Title: PA5251 Small-conductance mechanosensitive channel, Pseudomonas aeruginosa

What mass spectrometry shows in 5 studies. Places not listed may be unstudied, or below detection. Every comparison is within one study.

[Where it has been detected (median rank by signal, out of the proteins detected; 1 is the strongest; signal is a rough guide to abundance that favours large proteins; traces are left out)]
cultured cells (Pseudomonas aeruginosa with Pseudomonas phage WCHPA-P1)  no. 1800 of 3400 (1 study)
cultured cells (Pseudomonas aeruginosa with Pseudomonas phage phiKZ)  no. 1700 of 2700 (1 study)
cultured cells  no. 2300 of 4000 (2 studies, 2100 to 2600)

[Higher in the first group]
carbenicillin (4 h) vs untreated 4 h control — Pseudomonas aeruginosa clinical isolate LESB58 grown in cation-adjusted Mueller-Hinton broth — 1.9-fold (n=4)

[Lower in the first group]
10 µM D3 vs DMSO — Pseudomonas aeruginosa PAO1 cells — 1.6-fold (n=4)